## ATP5F1C – ATP synthase subunit gamma in Equus caballus

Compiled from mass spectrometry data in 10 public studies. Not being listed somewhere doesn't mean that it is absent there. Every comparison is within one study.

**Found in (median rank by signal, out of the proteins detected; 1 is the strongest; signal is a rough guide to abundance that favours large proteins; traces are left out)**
* left ventricle: no. 110 of 2700 (1 study)
* right atrium: no. 120 of 3000 (1 study)
* left atrium: no. 150 of 2800 (2 studies, 110 to 180)
* sperm: no. 76 of 190 (2 studies, 52 to 100)
* common digital extensor tendon: no. 620 of 3800 (1 study)
* dental pulp: no. 300 of 880 (1 study)
* superficial digital flexor tendon: no. 720 of 4600 (1 study)
* deep digital flexor tendon: no. 720 of 3900 (1 study)
* yolk sac fluid: no. 320 of 660 (1 study)
* articular cartilage: no. 810 of 3000 (1 study)
* endometrium: no. 790 of 2000 (1 study)
* myofibroblasts: no. 1600 of 3200 (1 study)